Homo sapiens LMAN2 Vesicular integral-membrane protein VIP36 [Q12907] (entries 1 to 250 of 1253)

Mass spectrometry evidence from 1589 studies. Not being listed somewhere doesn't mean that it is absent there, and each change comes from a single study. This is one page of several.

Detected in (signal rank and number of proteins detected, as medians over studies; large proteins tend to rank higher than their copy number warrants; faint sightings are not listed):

MUTZ-3 cells [no. 43 of 4200 (1 study)]
bile duct [no. 55 of 4600 (1 study)]
urine [no. 30 of 670 (17 studies, middle half 23 to 58)]
induced hepatocytes [no. 150 of 5900 (1 study)]
cultured adipocytes [no. 150 of 6000 (1 study)]
hippocampal graft (Homo sapiens with Mus musculus) [no. 170 of 7600 (1 study)]
3D bone model [no. 120 of 3300 (1 study)]
OV231 cells [no. 220 of 7200 (1 study)]
Calu-3 cells [no. 240 of 7400 (2 studies, 160 to 320)]
patient-derived tumoroids [no. 240 of 6600 (1 study)]
DKFZ-BT66 cells [no. 220 of 5700 (1 study)]
1321N1 cells [no. 300 of 11000 (1 study)]
OVSAHO cells [no. 210 of 5000 (1 study)]
bone marrow plasma cells [no. 220 of 4900 (2 studies, 150 to 280)]
colon goblet cells [no. 260 of 6800 (1 study)]
placenta barrier model [no. 270 of 7000 (1 study)]
CaOV3 cells [no. 230 of 5000 (1 study)]
CD4+ CAR-T cells [no. 240 of 5100 (1 study)]
SCaBER cells [no. 240 of 5400 (1 study)]
PEO1 cells [no. 270 of 6300 (1 study)]
endothelial colony forming cells [no. 310 of 8300 (1 study)]
blood outgrowth endothelial cells [no. 310 of 8300 (1 study)]
liver endothelial cells [no. 310 of 8400 (1 study)]
hepatic stellate cells [no. 280 of 6400 (1 study)]
kidney endothelial cells [no. 320 of 8500 (1 study)]
amniotic fluid cells [no. 150 of 1800 (3 studies, 130 to 450)]
OECM-1 cells [no. 290 of 6700 (1 study)]
cardiac endothelial cells [no. 330 of 8400 (1 study)]
lung endothelial cells [no. 330 of 8500 (1 study)]
BeWo b30 cells [no. 230 of 4000 (1 study)]
OMM2.3 cells [no. 210 of 3300 (1 study)]
exocrine pancreas [no. 280 of 5800 (2 studies, 170 to 400)]
astrocytes (Homo sapiens with Human immunodeficiency virus 1 with Severe acute respiratory syndrome coronavirus 2) [no. 280 of 5600 (1 study)]
brain endothelial cells [no. 360 of 8500 (1 study)]
LS180 cells [no. 420 of 11000 (1 study)]
cholangiocytes [no. 360 of 7500 (1 study)]
KM12C cells [no. 340 of 6800 (1 study)]
sperm [no. 210 of 2600 (9 studies, middle half 160 to 370)]
CD8+ T cell clones [no. 220 of 2800 (1 study)]
Calu-3 cells (Homo sapiens with Severe acute respiratory syndrome coronavirus 2) [no. 360 of 7400 (4 studies, 260 to 700)]
transplanted colon organoids [no. 290 of 4700 (1 study)]
pelvis [no. 320 of 5400 (1 study)]
primary hepatocytes [no. 310 of 4900 (3 studies, 280 to 370)]
astrocytes (Homo sapiens with Severe acute respiratory syndrome coronavirus 2) [no. 330 of 5600 (1 study)]
outer annulus fibrosus [no. 170 of 1500 (1 study)]
NP/inner annulus fibrosus [no. 140 of 990 (1 study)]
BE(2)-C cells [no. 330 of 5400 (2 studies, 130 to 530)]
bladder cancer cell lines [no. 320 of 4900 (1 study)]
AML blasts [no. 350 of 5800 (2 studies, 240 to 460)]
MDA-MB-415 cells [no. 290 of 4000 (1 study)]
jejunal enteroids [no. 380 of 6700 (1 study)]
lung microvascular endothelial cells [no. 320 of 4600 (1 study)]
stem cell-derived islets [no. 320 of 4700 (1 study)]
temporal artery [no. 310 of 4200 (1 study)]
BJ fibroblasts [no. 240 of 2500 (1 study)]
liver metastasis [no. 410 of 7000 (1 study)]
MKN45 cells [no. 240 of 2400 (1 study)]
chorionic villi [no. 160 of 1100 (2 studies, 120 to 200)]
vertebra [no. 370 of 5700 (1 study)]
pancreas [no. 290 of 3600 (6 studies, 140 to 660)]
SNU-387 cells [no. 390 of 6300 (2 studies, 240 to 540)]
peripheral blood AML blasts [no. 370 of 5500 (1 study)]
occipital artery [no. 320 of 4200 (1 study)]
NCI-H660 cells [no. 480 of 9500 (1 study)]
THP-1 cells (Homo sapiens with Mycobacterium marinum) [no. 280 of 3100 (1 study)]
skeletal muscle organoids [no. 150 of 920 (1 study)]
blood [no. 300 of 3400 (1 study)]
Huh7 cells [no. 420 of 6900 (13 studies, middle half 370 to 620)]
leukemic stem/progenitor cells [no. 450 of 7800 (1 study)]
SaOS-2 cells [no. 380 of 5400 (2 studies, 290 to 470)]
KM12SM cells [no. 420 of 6700 (1 study)]
MFM223 and MDA-MB-231 cells [no. 430 of 6900 (1 study)]
NCH82 cells [no. 270 of 2600 (1 study)]
AMO-1 cells [no. 380 of 5300 (1 study)]
peripheral blood leukemia cells [no. 400 of 5600 (3 studies, 380 to 440)]
ARPE-19 cells [no. 430 of 6600 (2 studies, 340 to 530)]
cultured cancer cells [no. 490 of 8300 (1 study)]
CD8+ CAR-T cells [no. 430 of 6400 (1 study)]
limbal epithelial stem cells [no. 340 of 4100 (1 study)]
Flp-In T-REx 293 cells [no. 490 of 8300 (1 study)]
hESC-derived organoids [no. 460 of 7200 (1 study)]
DKFZ-BT40 cells [no. 410 of 5600 (1 study)]
osteoblasts [no. 460 of 7100 (1 study)]
proximal tubular epithelial cells [no. 440 of 6400 (1 study)]
maternal-fetal contact region [no. 190 of 1200 (1 study)]
monocytes (Homo sapiens with Zika virus) [no. 290 of 2800 (1 study)]
endometrial organoids [no. 180 of 1100 (1 study)]
pericytes (Homo sapiens with Severe acute respiratory syndrome coronavirus 2) [no. 450 of 6500 (1 study)]
vertebra bone marrow [no. 410 of 5400 (1 study)]
pluripotent stem cells [no. 420 of 5600 (1 study)]
pancreatic cancer cells [no. 450 of 6300 (3 studies, 300 to 2700)]
prostate tumor orthograft (Homo sapiens with Mus musculus) [no. 310 of 3000 (1 study)]
differentiated neurons [no. 330 of 3200 (1 study)]
1411H cells [no. 260 of 2100 (1 study)]
intestinal organoid monolayers (Homo sapiens with microbial community) [no. 460 of 6300 (1 study)]
pericytes (Homo sapiens with Human immunodeficiency virus 1 with Severe acute respiratory syndrome coronavirus 2) [no. 470 of 6500 (1 study)]
SW1463 cells [no. 540 of 8600 (1 study)]
HepAD38 cells [no. 380 of 4400 (1 study)]
H4 cells [no. 420 of 5100 (1 study)]
SF188 cells [no. 310 of 2800 (1 study)]
MEG-01 cells [no. 500 of 7300 (2 studies, 210 to 800)]
mature monocyte-derived dendritic cells (Homo sapiens with human herpesvirus 1) [no. 360 of 3800 (1 study)]
acute myeloid leukemia cells [no. 390 of 4300 (1 study)]
bone marrow mesenchymal progenitor cells [no. 350 of 3500 (1 study)]
THP-1 cells [no. 400 of 4400 (19 studies, middle half 300 to 610)]
fibroblasts (Homo sapiens with Human betaherpesvirus 5) [no. 500 of 6900 (1 study)]
tumor-associated macrophages [no. 410 of 4700 (2 studies, 150 to 670)]
gastric tumor tissue [no. 230 of 1500 (1 study)]
monocyte-derived mature dendritic cells (Homo sapiens with Human alphaherpesvirus 2) [no. 380 of 3900 (1 study)]
2-cell embryo [no. 470 of 6100 (1 study)]
brain microvascular endothelial cells [no. 420 of 4900 (5 studies, 320 to 470)]
liver sinusoidal endothelial cells [no. 510 of 6800 (1 study)]
LS1034 cells [no. 540 of 7900 (1 study)]
feces (microbial community with Homo sapiens) [no. 240 of 1600 (1 study)]
EBC-1 cells [no. 440 of 5000 (2 studies, 330 to 540)]
embryo [no. 220 of 1200 (1 study)]
olfactory mucosa [no. 360 of 3300 (1 study)]
monocyte-derived mature dendritic cells (Homo sapiens with Human alphaherpesvirus 1) [no. 390 of 3900 (1 study)]
germinal vesicle oocytes [no. 490 of 6000 (1 study)]
LX-2 cells [no. 540 of 7300 (2 studies, 520 to 560)]
fibroblasts [no. 480 of 5700 (6 studies, 190 to 1500)]
AGS cells [no. 460 of 5300 (3 studies, 440 to 490)]
mature monocyte-derived dendritic cells (Homo sapiens with human herpesvirus 2) [no. 390 of 3800 (1 study)]
NB1 cells [no. 580 of 8300 (2 studies, 520 to 640)]
breast tumor [no. 410 of 4100 (7 studies, 270 to 790)]
meibomian gland carcinoma cells [no. 390 of 3800 (1 study)]
astrocytes [no. 400 of 4000 (3 studies, 380 to 480)]
pheochromocytoma cells [no. 390 of 3600 (1 study)]
liver [no. 440 of 4700 (21 studies, middle half 280 to 620)]
ovarian tumor [no. 550 of 7300 (3 studies, 490 to 760)]
oocytes [no. 280 of 1900 (1 study)]
THP-1 macrophages [no. 410 of 4000 (10 studies, middle half 280 to 660)]
neural stem cells [no. 600 of 8400 (2 studies, 490 to 700)]
intermediate monocytes [no. 420 of 4100 (1 study)]
naive pluripotent stem cells [no. 430 of 4300 (1 study)]
jejunal enterocytes [no. 510 of 6200 (1 study)]
mesangial cells [no. 540 of 6800 (1 study)]
iPSC-derived cardiac cells [no. 540 of 6800 (1 study)]
ACH-3P cells [no. 340 of 2600 (1 study)]
SK-MEL-2 cells [no. 530 of 6600 (1 study)]
iPSC-derived midbrain dopaminergic neurons [no. 540 of 6800 (2 studies, 530 to 560)]
dermal fibroblasts [no. 480 of 5300 (10 studies, middle half 440 to 630)]
macrophages [no. 400 of 3600 (2 studies, 290 to 510)]
liver spheroids [no. 400 of 3700 (2 studies, 280 to 530)]
NIH:OVCAR-3 cells [no. 470 of 4900 (1 study)]
PC-3 cells [no. 510 of 5800 (10 studies, middle half 400 to 740)]
HEK293A cells [no. 450 of 4400 (1 study)]
HBLAK cells [no. 330 of 2400 (1 study)]
HSMM-C3 cells [no. 440 of 4100 (1 study)]
PLB-985 cells [no. 530 of 5900 (1 study)]
bone marrow stromal cells [no. 360 of 2800 (2 studies, 150 to 580)]
OCI-AML2 cells [no. 500 of 5200 (2 studies, 350 to 650)]
GAMG cells [no. 570 of 7000 (2 studies, 450 to 700)]
143B cells [no. 460 of 4500 (1 study)]
LNCaP cells [no. 490 of 5000 (8 studies, middle half 410 to 590)]
ML-2 cells [no. 530 of 5800 (1 study)]
NCI-H1568 cells [no. 590 of 7200 (1 study)]
DU145 cells [no. 550 of 6200 (2 studies, 440 to 660)]
BT12 cells [no. 340 of 2400 (1 study)]
THP-1 macrophages (Homo sapiens with Vaccinia virus) [no. 600 of 7200 (1 study)]
H1299 cells [no. 600 of 7300 (3 studies, 270 to 610)]
OV81.2 cells [no. 600 of 7200 (1 study)]
cardiac fibroblasts [no. 400 of 3200 (2 studies, 360 to 450)]
H460 cells [no. 490 of 4800 (2 studies, 430 to 550)]
MCF7 and T47D cells [no. 610 of 7400 (1 study)]
HepG2 cells [no. 540 of 5800 (21 studies, middle half 400 to 700)]
lymphoma cell lines [no. 680 of 9100 (1 study)]
cancer-associated fibroblasts [no. 590 of 6700 (2 studies, 540 to 630)]
iPSC-derived macrophages [no. 480 of 4500 (4 studies, 330 to 650)]
iPSC-derived myoblasts [no. 550 of 5700 (1 study)]
HFE145 cells [no. 360 of 2400 (1 study)]
jejunal mucosa [no. 590 of 6400 (1 study)]
NUGC-4 cells [no. 350 of 2300 (1 study)]
neuroepithelial stem cells [no. 420 of 3200 (1 study)]
mobilized peripheral blood CD34+ cells [no. 670 of 8300 (1 study)]
Huh7 cells (Homo sapiens with SARS coronavirus) [no. 590 of 6500 (1 study)]
medulloblastoma [no. 650 of 7700 (2 studies, 630 to 660)]
iPSC-derived astrocytes [no. 610 of 6800 (4 studies, 110 to 860)]
BT-20 cells [no. 580 of 6000 (2 studies, 540 to 610)]
RPMI-8226 cells [no. 520 of 4900 (3 studies, 270 to 890)]
aortic valve [no. 460 of 3800 (1 study)]
monocyte-derived mature dendritic cells [no. 460 of 3900 (1 study)]
SK-MEL-28 cells [no. 620 of 7000 (2 studies, 420 to 820)]
skin fibroblasts [no. 480 of 4100 (9 studies, middle half 190 to 1200)]
JHOC-5 cells [no. 620 of 6900 (2 studies, 600 to 640)]
pancreatic tumor epithelium [no. 420 of 3200 (1 study)]
lung adenocarcinoma cells [no. 630 of 7100 (2 studies, 370 to 900)]
MCF7 cells [no. 490 of 4200 (36 studies, middle half 340 to 830)]
MV4-11 cells [no. 600 of 6300 (6 studies, 320 to 1500)]
ovarian carcinoma [no. 500 of 4400 (1 study)]
iPSC-derived cardiomyocytes [no. 510 of 4600 (8 studies, middle half 480 to 660)]
mature monocyte-derived dendritic cells [no. 470 of 3800 (1 study)]
medulloblastoma tumor [no. 690 of 8300 (1 study)]
pericytes [no. 610 of 6500 (1 study)]
cerebrospinal fluid [no. 210 of 750 (29 studies, middle half 190 to 310)]
NCI-H23 cells [no. 570 of 5400 (2 studies, 280 to 860)]
SeAx cells [no. 450 of 3500 (1 study)]
bone marrow mesenchymal stromal cells [no. 540 of 4800 (2 studies, 340 to 730)]
HFF-1 cells (Homo sapiens with Human betaherpesvirus 5) [no. 550 of 5100 (1 study)]
pancreatic stellate cells [no. 500 of 4200 (1 study)]
293T cells (Homo sapiens with Severe acute respiratory syndrome coronavirus 2) [no. 670 of 7600 (1 study)]
CuFi-5 cells [no. 470 of 3700 (1 study)]
internal thoracic artery endothelial cells [no. 420 of 3000 (1 study)]
HMy2.C1R cells [no. 690 of 7700 (1 study)]
AC16 cells [no. 630 of 6500 (2 studies, 560 to 700)]
gastric tumor tissue immune cells [no. 320 of 1600 (1 study)]
H441 cells [no. 690 of 7600 (3 studies, 440 to 990)]
A2780 cells [no. 680 of 7300 (3 studies, 470 to 1300)]
THP-1 cells (Homo sapiens with Semliki Forest virus) [no. 560 of 4900 (1 study)]
QH cells [no. 470 of 3500 (1 study)]
lung tumor [no. 550 of 4700 (5 studies, 280 to 700)]
metastatic pancreatic ductal adenocarcinoma tumor [no. 670 of 7000 (1 study)]
aortic endothelial cells [no. 630 of 6100 (2 studies, 340 to 910)]
Huh7 cells (Homo sapiens with Dengue virus) [no. 340 of 1800 (1 study)]
SIG-M5 cells [no. 610 of 5800 (1 study)]
ES-2 cells [no. 560 of 4800 (1 study)]
MM6 cells [no. 620 of 5900 (1 study)]
WI-38 cells [no. 400 of 2500 (1 study)]
kidney tubular epithelial cells [no. 770 of 9200 (1 study)]
pancreatic islets [no. 550 of 4700 (3 studies, 250 to 890)]
NCI-H2030 cells [no. 610 of 5600 (2 studies, 520 to 690)]
OVCAR-3 cells [no. 690 of 7300 (3 studies, 210 to 1300)]
bone marrow [no. 500 of 3800 (2 studies, 250 to 760)]
rectal cancer [no. 510 of 4000 (1 study)]
gastric cancer cell lines [no. 710 of 7500 (1 study)]
Burkitt lymphoma tumor [no. 570 of 4900 (1 study)]
pancreatic β-like cell spheroids [no. 400 of 2400 (1 study)]
Huh7 cells (Homo sapiens with Poliovirus) [no. 350 of 1800 (1 study)]
CD4+CCR6+ T cells [no. 580 of 5000 (1 study)]
gastric tumor stroma [no. 330 of 1500 (1 study)]
Mono-Mac-6 cells [no. 640 of 6000 (1 study)]
placental villi (Homo sapiens with Zika virus) [no. 470 of 3200 (1 study)]
blood neutrophils [no. 490 of 3500 (10 studies, middle half 360 to 520)]
T47D cells [no. 550 of 4300 (8 studies, middle half 500 to 920)]
head and neck squamous cell carcinoma tumor [no. 810 of 9200 (1 study)]
cultured breast cell line [no. 710 of 6900 (1 study)]
N/TERT-1 keratinocytes [no. 710 of 6900 (1 study)]
EOL-1 cells [no. 660 of 5900 (1 study)]
cytotrophoblast progenitor cells [no. 460 of 2900 (1 study)]
ME-1 cells [no. 650 of 5800 (1 study)]
aqueous humor [no. 240 of 740 (6 studies, 190 to 330)]
EA.hy926 cells [no. 770 of 7900 (2 studies, 550 to 980)]
SK-HEP-1 cells [no. 520 of 3600 (1 study)]
induced neurons [no. 660 of 5900 (5 studies, 250 to 1500)]
hepatocyte spheroids [no. 490 of 3200 (3 studies, 490 to 830)]
colon organoids [no. 640 of 5400 (2 studies, 270 to 1000)]
prostate cancer cells [no. 590 of 4500 (4 studies, 240 to 920)]
dermal lymphatic endothelial cells [no. 600 of 4600 (1 study)]
myospheres [no. 440 of 2500 (1 study)]
urothelial tumor cells [no. 540 of 3700 (1 study)]